Title: I79_000007, Inter-alpha-trypsin inhibitor heavy chain H5, Cricetulus griseus

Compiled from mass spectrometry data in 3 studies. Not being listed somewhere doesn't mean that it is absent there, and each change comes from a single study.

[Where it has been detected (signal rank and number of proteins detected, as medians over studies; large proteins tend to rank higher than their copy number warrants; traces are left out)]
- CHO-K1GS cells — rank 1800 of 4700 (1 study)
- CHO-K1 cells — rank 2900 of 4400 (1 study)

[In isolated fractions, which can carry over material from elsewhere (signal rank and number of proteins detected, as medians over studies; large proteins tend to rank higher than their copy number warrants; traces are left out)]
- CHO cells, culture medium — rank 58 of 1400 (1 study)
- CHO-K1 cells, culture medium — rank 18 of 100 (1 study)
- CHO-K1 cells, extracellular vesicles — rank 40 of 280 (1 study)

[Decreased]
- stationary phase (168 h) vs exponential growth phase (96 h), in non-antibody-producing CHO-K1GS cells grown in shake-flask culture: 2.8× (n=4)

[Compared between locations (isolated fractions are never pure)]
- small extracellular vesicles vs microvesicles, late death phase, in Cricetulus griseus CHO-K1 cells: 6.8× higher (n=2)